**Trypanosoma cruzi Protein disulfide-isomerase (C4B63_63g12)**

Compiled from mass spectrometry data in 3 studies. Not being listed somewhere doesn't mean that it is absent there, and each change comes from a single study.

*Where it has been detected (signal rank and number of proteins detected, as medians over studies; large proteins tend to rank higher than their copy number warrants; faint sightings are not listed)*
cultured cells (Trypanosoma cruzi with Rattus norvegicus); rank 41 of 3100 (1 study)
cultured cells; rank 84 of 3200 (1 study)
trypomastigotes; rank 120 of 2300 (1 study)

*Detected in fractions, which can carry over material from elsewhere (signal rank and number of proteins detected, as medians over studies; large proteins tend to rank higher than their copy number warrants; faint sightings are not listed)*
cultured cells, soluble fraction; rank 140 of 2000 (1 study)

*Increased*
Trypanosoma cruzi Sylvio X10 amastigotes purified from infected H9-C2 cardiomyocyte cultures vs Trypanosoma cruzi Sylvio X10 epimastigotes from axenic culture | amastigotes vs epimastigotes | 1.5x (n=4)
Trypanosoma cruzi Sylvio X10 cell culture-derived trypomastigotes from infected H9-C2 cardiomyocyte cultures vs Trypanosoma cruzi Sylvio X10 epimastigotes from axenic culture | cell-derived trypomastigotes vs epimastigotes | 1.8x (n=4)